pxnb – Paxillin in Danio rerio

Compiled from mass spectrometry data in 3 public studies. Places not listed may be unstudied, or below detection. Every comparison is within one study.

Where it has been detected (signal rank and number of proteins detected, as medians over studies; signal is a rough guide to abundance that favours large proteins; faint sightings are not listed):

- ventricle [rank 940 of 5000 (1 study)]
- atrium [rank 1400 of 5300 (1 study)]
- eye [rank 1900 of 2700 (1 study)]
- PAC2 cells [rank 3500 of 6400 (1 study)]